Combined drought and heat stress and the leaf proteome of Carrizo citrange (Citrus sinensis × Poncirus trifoliata)

Carrizo citrange plants were held at 40°C for five days, and on the final day their roots were transferred to dry perlite for 24 hours to add water deficit. Leaves were compared with those of unstressed plants. The combination of heat and drought is common in the field and impairs photosynthesis more than either stress alone.

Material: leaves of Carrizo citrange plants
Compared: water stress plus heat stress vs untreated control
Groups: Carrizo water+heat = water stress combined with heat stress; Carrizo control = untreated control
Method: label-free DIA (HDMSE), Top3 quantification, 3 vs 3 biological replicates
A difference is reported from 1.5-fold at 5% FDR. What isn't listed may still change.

Of 1361 proteins compared, 136 were higher and 126 lower in “Carrizo water+heat” than in “Carrizo control”.

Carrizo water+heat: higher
gene or accession	name	fold	consistent replicates
XP_006486645.1	endochitinase-like	350-fold	3/3
XP_006488309.1	17.4 kda class i heat shock protein-like	50-fold	3/3
XP_006469964.1	Small heat shock protein, chloroplastic	33-fold	3/3
XP_006478285.1	22.0 kDa heat shock protein	21-fold	3/3
XP_006469891.1	Adp,atp carrier protein 3, mitochondrial	15-fold	3/3
XP_006493186.1	Small heat shock protein, chloroplastic isoform x1	14-fold	3/3
XP_006488426.1	18.2 kDa class I heat shock protein	10-fold	3/3
XP_006477860.1	21 kda seed protein-like isoform x2	9.6-fold	3/3
XP_006474456.1	17.3 kda class ii heat shock protein-like	9.5-fold	3/3
XP_006478134.1	Kunitz trypsin inhibitor 2	6.5-fold	3/3
XP_006477944.1	60s ribosomal protein l18a isoform x2	6.1-fold	3/3
XP_006493242.1	60s ribosomal protein l7a-1	5.9-fold	3/3
XP_006486883.1	probable zinc metallopeptidase EGY3, chloroplastic	5.9-fold	3/3
XP_006490631.1	Heat shock protein 83	5.2-fold	3/3
XP_006476504.1	Heat shock protein 83-like	5.2-fold	3/3
XP_006480586.1	L-ascorbate peroxidase 2, cytosolic	5.1-fold	3/3
XP_006480440.1	Thioredoxin f-type, chloroplastic-like	4.7-fold	3/3
XP_006475932.1	Seed lectin-like	4.5-fold	3/3
NP_001275844.1	Hsp90 protein	4.4-fold	3/3
XP_006464806.1	30s ribosomal protein s20, chloroplastic	4.3-fold	3/3
XP_006487844.1	Dnaj protein homolog anj1	4.3-fold	3/3
XP_006493198.1	60s acidic ribosomal protein p1 isoform x2	4.1-fold	3/3
XP_006475174.1	Late embryogenesis abundant protein lea14-a	3.7-fold	3/3
XP_024949340.1	Probable plastid-lipid-associated protein 4, chloroplastic isoform x2	3.7-fold	3/3
XP_006477979.1	Probable glutathione s-transferase	3.5-fold	3/3
XP_006491363.1	60S acidic ribosomal protein P1-like	3.4-fold	3/3
XP_006488847.1	Universal stress protein phos32	3.4-fold	3/3
XP_006478132.1	21 kda seed protein-like	3.2-fold	3/3
XP_006465340.1	Phospholipase d alpha isoform x1	3.1-fold	3/3
XP_006477255.1	Hsp70-hsp90 organizing protein 3-like	3-fold	3/3
XP_006469595.2	Protein disulfide isomerase-like 2-3	3-fold	3/3
XP_006484818.2	60s ribosomal protein l32-1	2.9-fold	3/3
XP_006488422.1	17.3 kda class i heat shock protein-like	2.9-fold	3/3
XP_006494602.1	Peptidyl-prolyl cis-trans isomerase fkbp12	2.9-fold	3/3
XP_006466127.1	Nascent polypeptide-associated complex subunit beta	2.8-fold	3/3
XP_024949378.1	protein DJ-1 homolog B-like	2.8-fold	3/3
XP_006467325.1	Multicystatin	2.7-fold	3/3
XP_006486357.1	Probable aquaporin pip1-2	2.7-fold	3/3
XP_006493620.1	Protein dj-1 homolog b-like	2.7-fold	3/3
XP_006485192.1	ferredoxin, root R-B1-like	2.7-fold	3/3
XP_006470848.1	cyanate hydratase-like isoform X1	2.6-fold	3/3
XP_006493956.1	Chloroplastic lipocalin	2.6-fold	3/3
XP_006486398.1	Ribulose bisphosphate carboxylase/oxygenase activase, chloroplastic isoform x2	2.6-fold	3/3
XP_006481937.1	Protein dj-1 homolog d isoform x2	2.5-fold	3/3
XP_006480755.1	Histone h2a	2.5-fold	3/3
XP_015385887.1	2-alkenal reductase (nadp(+)-dependent)-like	2.5-fold	3/3
XP_006480766.1	Probable mediator of rna polymerase ii transcription subunit 37e	2.5-fold	3/3
XP_006492024.1	ATP synthase subunit epsilon, mitochondrial	2.5-fold	3/3
XP_006484982.1	Glutathione s-transferase f9	2.4-fold	3/3
XP_006491749.1	Acetylornithine deacetylase	2.4-fold	3/3
XP_006467836.1	Uncharacterized protein loc102612412	2.4-fold	3/3
XP_006483525.1	probable steroid-binding protein 3	2.3-fold	3/3
XP_006492672.1	Peroxidase 15	2.3-fold	3/3
XP_006491337.1	Cytochrome b5	2.3-fold	3/3
XP_006490614.1	protein SGT1 homolog B	2.3-fold	3/3
XP_006476150.1	Burp domain protein rd22	2.3-fold	3/3
XP_006486723.1	Probable aquaporin pip2-8	2.3-fold	3/3
XP_006484235.1	Probable udp-arabinopyranose mutase 2	2.2-fold	3/3
XP_006479994.1	uncharacterized protein LOC102612478	2.2-fold	2/2
XP_006486447.1	7-deoxyloganetic acid glucosyltransferase	2.2-fold	3/3
XP_006471013.1	ferredoxin, leaf L-A-like	2.2-fold	3/3
XP_006487264.1	Nadp-dependent d-sorbitol-6-phosphate dehydrogenase-like	2.2-fold	3/3
XP_006477858.1	21 kda seed protein-like	2.2-fold	3/3
XP_006484516.1	Thioredoxin x, chloroplastic	2.2-fold	3/3
XP_006482080.1	Aspartic proteinase pcs1	2.1-fold	3/3
XP_006471654.1	Probable aldo-keto reductase 1 isoform x3	2.1-fold	3/3
XP_006482689.1	Chaperone protein clpb3, chloroplastic isoform x1	2.1-fold	3/3
XP_006482634.1	Uncharacterized protein at5g39570	2.1-fold	3/3
XP_006490248.1	Enolase-like isoform x2	2.1-fold	3/3
XP_006492431.1	Protoporphyrinogen oxidase 1, chloroplastic	2-fold	3/3
XP_015387465.1	Probable nucleoredoxin 1 isoform x2	2-fold	3/3
XP_006465620.1	Photosystem i reaction center subunit vi-2, chloroplastic	2-fold	3/3
XP_006472764.1	lysM domain-containing GPI-anchored protein 1	2-fold	3/3
XP_006477653.1	Chaperone protein clpb1	2-fold	3/3
XP_006480546.1	Glutathione s-transferase l3-like	2-fold	3/3
XP_006485696.1	uncharacterized protein LOC102623761 isoform X3	1.9-fold	3/3
XP_006470616.1	chaperonin-like RbcX protein 2, chloroplastic	1.9-fold	3/3
NP_001275858.1	Ethylene-induced esterase	1.9-fold	3/3
XP_006472827.1	Uncharacterized protein loc102617553	1.9-fold	3/3
XP_006488046.1	Rubisco large subunit-binding protein subunit alpha	1.9-fold	3/3
XP_006480613.1	fasciclin-like arabinogalactan protein 11	1.9-fold	3/3
XP_024958392.1	Sorbitol dehydrogenase isoform x2	1.9-fold	3/3
XP_006464740.1	Uncharacterized protein loc102621218	1.8-fold	3/3
XP_006493775.2	2-dehydro-3-deoxyphosphooctonate aldolase	1.8-fold	2/2
XP_015388282.1	Endochitinase-like	1.8-fold	3/3
XP_006477263.1	Fam10 family protein at4g22670	1.8-fold	3/3
XP_006484457.1	Ubiquitin receptor rad23d-like	1.8-fold	3/3
XP_024949407.1	60s ribosomal protein l30	1.8-fold	3/3
XP_006480012.1	Fumarate hydratase 1, mitochondrial	1.8-fold	3/3
XP_006489386.1	40s ribosomal protein s18	1.7-fold	3/3
XP_006467833.1	Clathrin light chain 1-like	1.7-fold	3/3
XP_006484274.1	Heat shock protein 90-5, chloroplastic	1.7-fold	3/3
XP_006472182.1	Gtp-binding protein sar1a	1.7-fold	3/3
XP_006494804.1	peroxidase A2-like	1.7-fold	3/3
XP_006464742.1	3-deoxy-manno-octulosonate cytidylyltransferase, mitochondrial	1.7-fold	3/3
XP_006464474.1	Malate dehydrogenase, cytoplasmic-like isoform x1	1.6-fold	3/3
XP_006470187.1	Uncharacterized protein loc102627328	1.6-fold	3/3
XP_006475658.1	Peroxiredoxin-2	1.6-fold	3/3
XP_006476337.1	Luminal-binding protein 5	1.6-fold	3/3
NP_001276072.1	Uncharacterized protein loc102629088	1.6-fold	3/3
XP_006488027.1	Lactoylglutathione lyase isoform x1	1.6-fold	3/3
XP_006492841.1	Activator of 90 kda heat shock protein atpase homolog	1.6-fold	3/3
XP_006468422.1	Photosystem i reaction center subunit iii, chloroplastic	1.5-fold	3/3
XP_006482131.1	Glutathione s-transferase dhar3, chloroplastic	1.5-fold	3/3

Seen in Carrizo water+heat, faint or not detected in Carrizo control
gene or accession	name	replicates detected
XP_006488268.1	histone H2B.3	3/3
XP_006466922.1	histone H3.3	3/3
XP_006466259.1	40S ribosomal protein S6	3/3
XP_015389343.2	LOW QUALITY PROTEIN, 40S ribosomal protein S2-4	3/3
XP_024953268.1	eukaryotic initiation factor 4A-2 isoform X1	3/3
XP_006471940.1	histone H2AX	3/3
XP_006473246.1	patellin-3	3/3
XP_024955499.1	ubiquitin-conjugating enzyme E2 28 isoform X3	3/3
XP_006480920.1	class I heat shock protein-like	3/3
XP_006494935.1	alcohol dehydrogenase-like 7	3/3
XP_024952656.1	17.4 kDa class III heat shock protein	3/3
XP_006481491.1	ubiquitin-NEDD8-like protein RUB2	3/3
XP_006484130.1	nuclear transport factor 2B	3/3
XP_006470343.1	2-methylene-furan-3-one reductase-like	3/3
XP_006485775.1	serine/threonine-protein phosphatase 2A 65 kDa regulatory subunit A beta isoform-like	3/3
XP_006467758.1	auxin-repressed 12.5 kDa protein isoform X2	3/3
XP_006493301.1	actin-101	3/3
XP_006481819.1	60S acidic ribosomal protein P2-4	3/3
XP_006467463.1	calcyclin-binding protein isoform X1	3/3
XP_024953920.1	anthranilate N-methyltransferase-like	3/3
XP_006470504.1	cysteine desulfurase 1, chloroplastic	3/3
XP_006485522.1	uncharacterized protein LOC102619134	3/3
XP_006468676.1	alpha-galactosidase 1-like	3/3
XP_006464964.1	60S ribosomal protein L10	3/3
XP_006479999.1	probable pectinesterase/pectinesterase inhibitor 7	3/3
XP_006473005.2	plastid-lipid-associated protein 6, chloroplastic-like, partial	3/3
XP_006465713.1	mitochondrial-processing peptidase subunit alpha	3/3
XP_006494775.1	chaperone protein ClpB1-like	3/3
XP_024958020.1	epidermis-specific secreted glycoprotein EP1-like	3/3
XP_006474555.1	pectinesterase/pectinesterase inhibitor PPE8B-like	3/3
XP_006476219.1	uncharacterized protein LOC102612267 isoform X2	3/3
XP_015387776.1	superoxide dismutase Fe, chloroplastic-like isoform X4	3/3

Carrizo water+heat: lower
id	protein name	fold	consistent replicates
XP_006480754.1	Histone h2b.4	12-fold	3/3
XP_006487137.1	glycine-rich RNA-binding protein-like	8.7-fold	2/2
XP_006474428.1	eukaryotic initiation factor 4A-11 isoform X2	7.8-fold	3/3
P49043	Vacuolar-processing enzyme	7.4-fold	3/3
XP_006473789.1	catalase-like isoform X1	6-fold	3/3
XP_006491364.1	granule-bound starch synthase 1, chloroplastic/amyloplastic	5.7-fold	3/3
XP_006467672.1	Gdsl esterase/lipase at5g45910	5.5-fold	3/3
XP_006471284.1	3-oxo-Delta(4,5)-steroid 5-beta-reductase-like isoform X1	5-fold	3/3
XP_006487337.1	probable cysteine protease RD19B	4.6-fold	3/3
XP_006474161.1	Probable xyloglucan endotransglucosylase/hydrolase protein 23	4.4-fold	3/3
XP_006467989.1	Thiamine thiazole synthase 2, chloroplastic	4-fold	3/3
XP_006484538.1	Serine carboxypeptidase-like 35	4-fold	3/3
XP_024953233.1	uncharacterized protein LOC102611970 isoform X2	3.7-fold	3/3
XP_006465718.1	Gdsl esterase/lipase apg-like	3.7-fold	3/3
XP_006466405.1	Probable xyloglucan endotransglucosylase/hydrolase protein 6	3.6-fold	3/3
XP_006490701.1	non-functional NADPH-dependent codeinone reductase 2-like	3.6-fold	3/3
XP_006492717.1	Ervatamin-c	3.5-fold	3/3
XP_006470332.1	peroxidase P7-like	3.2-fold	3/3
XP_006469451.1	Fasciclin-like arabinogalactan protein 2	3.2-fold	3/3
XP_006480336.1	Pectin acetylesterase 10-like	3.1-fold	3/3
XP_006483510.1	aspartyl protease family protein At5g10770-like	3.1-fold	2/2
XP_006474400.1	bifunctional purple acid phosphatase 26	3.1-fold	2/2
XP_006482850.1	Uncharacterized protein loc102610407	3.1-fold	3/3
XP_006493724.1	isocitrate dehydrogenase NADP	3.1-fold	3/3
XP_006493629.1	Endochitinase ep3-like	3-fold	3/3
XP_006466732.1	Probable xaa-pro aminopeptidase p isoform x1	3-fold	3/3
XP_024958666.1	S-adenosylmethionine synthase	2.9-fold	3/3
XP_006492396.1	S-adenosylmethionine synthase 1	2.8-fold	3/3
XP_006485687.1	Probable aquaporin pip2-5	2.8-fold	3/3
XP_006472078.1	Luminal-binding protein 5 isoform x1	2.8-fold	3/3
XP_006480299.1	S-adenosylmethionine synthase 2	2.8-fold	3/3
NP_001275812.1	ACC oxidase	2.7-fold	2/2
XP_006485043.1	superoxide dismutase Fe, chloroplastic-like isoform X2	2.7-fold	3/3
XP_015385701.1	alpha-galactosidase-like isoform X2	2.7-fold	3/3
XP_006471636.1	Pectin acetylesterase 8	2.6-fold	3/3
XP_006466265.1	Histone h3.3	2.6-fold	3/3
XP_024950574.1	Berberine bridge enzyme-like 21	2.6-fold	3/3
XP_006494826.1	D-3-phosphoglycerate dehydrogenase 2, chloroplastic-like	2.6-fold	3/3
XP_006469674.1	L-ascorbate oxidase homolog isoform X3	2.6-fold	2/2
XP_006481040.1	Probable pyridoxal 5'-phosphate synthase subunit pdx1	2.5-fold	3/3
XP_006486757.1	subtilisin-like protease SBT1.6	2.5-fold	3/3
XP_006467448.1	peroxisomal (S)-2-hydroxy-acid oxidase-like isoform X1	2.5-fold	3/3
XP_006481919.1	Pyruvate kinase 1, cytosolic	2.5-fold	3/3
XP_006486648.1	expansin-like A1	2.5-fold	2/2
XP_006492369.1	Long chain acyl-coa synthetase 1	2.5-fold	3/3
XP_006475648.1	Peroxisomal fatty acid beta-oxidation multifunctional protein aim1	2.5-fold	3/3
XP_024955156.1	protein HOTHEAD-like isoform X2	2.4-fold	3/3
XP_006477256.1	Elongation factor g-2, chloroplastic	2.4-fold	3/3
XP_006468997.1	phospholipase A1-IIdelta	2.4-fold	2/2
XP_006485768.1	Protein aspartic protease in guard cell 1	2.3-fold	3/3
XP_006487431.1	Probable amidase at4g34880	2.3-fold	3/3
XP_006492909.1	Proteasome subunit alpha type-4	2.3-fold	3/3
XP_006484530.1	Porphobilinogen deaminase, chloroplastic	2.3-fold	3/3
XP_006493585.1	Delta-1-pyrroline-5-carboxylate synthase-like isoform x2	2.2-fold	3/3
XP_006483030.1	Pyruvate dehydrogenase e1 component subunit beta-1, mitochondrial	2.2-fold	3/3
XP_006465618.1	Hydroxyphenylpyruvate reductase	2.2-fold	3/3
XP_006473164.1	uncharacterized oxidoreductase At4g09670	2.2-fold	3/3
XP_006489307.1	basic 7S globulin-like	2.2-fold	3/3
XP_006473275.1	Cysteine proteinase rd21a	2.2-fold	3/3
XP_006486670.1	Heterodimeric geranylgeranyl pyrophosphate synthase small subunit, chloroplastic	2.1-fold	3/3
XP_006470954.1	Ras-related protein raba2a	2.1-fold	3/3
XP_006471203.1	Cysteine proteinase inhibitor 5-like	2.1-fold	3/3
XP_006492439.1	Pectin acetylesterase 6-like	2.1-fold	3/3
XP_006488418.1	Universal stress protein phos32-like	2.1-fold	3/3
XP_006471656.1	Probable aldo-keto reductase 1 isoform x6	2.1-fold	3/3
XP_006486806.1	Proline iminopeptidase	2.1-fold	3/3
XP_006493557.1	Tropinone reductase homolog at5g06060-like	2-fold	3/3
NP_001275845.1	Beta-galactosidase	2-fold	3/3
XP_006483938.1	Glutamate--glyoxylate aminotransferase 2	2-fold	3/3
XP_006466351.1	Serine hydroxymethyltransferase, mitochondrial-like	2-fold	3/3
XP_006495438.3	cysteine proteinase inhibitor 6-like, partial	2-fold	3/3
XP_006488022.1	S-adenosylmethionine synthase 3	2-fold	3/3
XP_006482576.1	tubulin alpha-2 chain isoform X1	2-fold	3/3
XP_006487078.1	Probable carboxylesterase 12	1.9-fold	3/3
XP_006474580.1	Sucrose synthase	1.9-fold	3/3
XP_006473741.2	Prolyl endopeptidase-like	1.9-fold	3/3
XP_006487011.1	D-3-phosphoglycerate dehydrogenase 1, chloroplastic	1.9-fold	3/3
XP_006476582.1	Tubulin beta chain-like	1.9-fold	3/3
XP_006474559.1	Pectinesterase	1.9-fold	3/3
XP_006470731.1	Serine--glyoxylate aminotransferase	1.9-fold	3/3
XP_006464623.1	probable pectinesterase/pectinesterase inhibitor 51	1.9-fold	3/3
XP_006472543.1	28 kDa ribonucleoprotein, chloroplastic	1.9-fold	3/3
XP_006492570.1	Stromal 70 kda heat shock-related protein, chloroplastic	1.8-fold	3/3
XP_006475531.1	12-oxophytodienoate reductase 3	1.8-fold	3/3
NP_001275838.1	Glutamate decarboxylase-like	1.8-fold	3/3
XP_006490737.1	Guanine nucleotide-binding protein subunit beta-like protein	1.8-fold	3/3
NP_001306992.1	Protein trichome birefringence-like 38 precursor	1.8-fold	3/3
XP_006484686.1	protein CDI	1.8-fold	3/3
XP_006484434.1	Serine/threonine-protein phosphatase 2a 65 kda regulatory subunit a beta isoform	1.7-fold	3/3
XP_006492671.1	peroxidase 15-like	1.7-fold	3/3
XP_006489328.1	Glucose-1-phosphate adenylyltransferase large subunit 3, chloroplastic/amyloplastic	1.7-fold	3/3
XP_006464764.1	Non-functional nadph-dependent codeinone reductase 2-like	1.7-fold	3/3
XP_006469685.1	Aconitate hydratase, cytoplasmic isoform x1	1.7-fold	3/3
XP_006476776.1	1-deoxy-D-xylulose 5-phosphate reductoisomerase, chloroplastic	1.7-fold	3/3
XP_006469550.1	fasciclin-like arabinogalactan protein 7	1.7-fold	3/3
XP_006481614.1	33 kda ribonucleoprotein, chloroplastic	1.7-fold	3/3
XP_006465804.1	Alanine aminotransferase 2, mitochondrial	1.7-fold	3/3
XP_006477094.1	Expansin-like b1	1.6-fold	3/3
XP_006490909.1	Transketolase, chloroplastic	1.6-fold	3/3
XP_006482870.1	Carotenoid 9,10(9',10')-cleavage dioxygenase 1	1.6-fold	3/3
NP_001275827.1	Phospholipase d alpha	1.6-fold	3/3
XP_006488840.1	ATP-citrate synthase beta chain protein 2	1.6-fold	3/3
XP_006486397.1	Ribulose bisphosphate carboxylase/oxygenase activase 1, chloroplastic isoform x1	1.6-fold	3/3
YP_740522.1	Ribosomal protein s7 (chloroplast)	1.6-fold	3/3
XP_006492082.1	Uncharacterized protein loc102621535	1.6-fold	3/3
XP_006481653.1	40s ribosomal protein s5-like	1.6-fold	3/3
XP_006483462.1	Nadp-dependent glyceraldehyde-3-phosphate dehydrogenase	1.6-fold	3/3
XP_006493306.1	Probable pectinesterase/pectinesterase inhibitor 61	1.6-fold	3/3
XP_006472794.1	Delta-aminolevulinic acid dehydratase, chloroplastic	1.5-fold	3/3
XP_006478245.1	Malate dehydrogenase, glyoxysomal-like	1.5-fold	3/3
XP_006478981.1	Gdsl esterase/lipase at5g18430	1.5-fold	3/3

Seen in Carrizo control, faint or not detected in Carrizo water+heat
gene or accession	name	replicates detected
XP_024958000.1	60S ribosomal protein L30	3/3
XP_006474427.1	eukaryotic initiation factor 4A-15-like	3/3
XP_006467757.1	dormancy-associated protein 1 isoform X1	3/3
XP_006493527.1	probable plastid-lipid-associated protein 4, chloroplastic isoform X1	3/3
XP_024952206.1	tetraketide alpha-pyrone reductase 1-like isoform X3	3/3
XP_006464413.1	ras-related protein RABD2a	3/3
XP_006467061.1	isocitrate dehydrogenase NAD regulatory subunit 1, mitochondrial	3/3
XP_006471142.1	heat shock 70 kDa protein, mitochondrial	3/3
XP_006484187.1	14-3-3-like protein GF14 iota isoform X3	3/3
XP_006477900.1	caffeic acid 3-O-methyltransferase-like	3/3
XP_006488286.1	UDP-glucuronic acid decarboxylase 6	3/3
XP_006488483.1	uncharacterized protein LOC102611033	3/3
XP_006489581.2	basic 7S globulin-like	3/3
XP_006481856.1	40S ribosomal protein S5-like	3/3
XP_006487422.1	peptidyl-prolyl cis-trans isomerase 1	3/3

Small heat shock proteins and HSP83/HSP90 rise sharply alongside drought-linked proteins such as LEA14 and universal stress protein PHOS32, so both stress signatures are visible. Decreases include xyloglucan endotransglucosylases, vacuolar-processing enzyme, the aquaporin PIP2-5 and two S-adenosylmethionine synthases.